Trypanosoma cruzi TCDM_00461 – Intraflagellar transport protein 140

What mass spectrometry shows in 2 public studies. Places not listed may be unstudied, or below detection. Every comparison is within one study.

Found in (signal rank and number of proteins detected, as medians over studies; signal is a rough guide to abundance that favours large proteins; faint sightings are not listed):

cultured cells (Trypanosoma cruzi with Rattus norvegicus); #830 of 3100 (1 study)
cultured cells; #1200 of 3400 (2 studies, 1100 to 1300)

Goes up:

Trypanosoma cruzi Sylvio X10 metacyclic trypomastigotes purified from culture vs Trypanosoma cruzi Sylvio X10 epimastigotes from axenic culture | metacyclic trypomastigotes vs epimastigotes | 2.2× (n=4)